## aass, Alpha-aminoadipic semialdehyde synthase, mitochondrial, Danio rerio

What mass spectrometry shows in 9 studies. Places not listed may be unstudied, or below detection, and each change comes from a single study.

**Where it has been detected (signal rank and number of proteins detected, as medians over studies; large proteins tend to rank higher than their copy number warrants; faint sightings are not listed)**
ventricle | rank 440 of 5000 (1 study)
liver | rank 570 of 5200 (1 study)
atrium | rank 590 of 5300 (1 study)
larval trunk | rank 930 of 5700 (1 study)
PAC2 cells | rank 1200 of 6400 (1 study)
larva | rank 1300 of 6000 (1 study)
embryo | rank 1500 of 7700 (1 study)
heart | rank 600 of 1200 (1 study)
eye | rank 1300 of 2700 (1 study)
sperm | rank 3100 of 4700 (1 study)

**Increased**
day 28 (late stationary phase) vs day 4 (early exponential phase) — zebrafish PAC2 embryonic cell line cultured cells — 1.7× (n=3)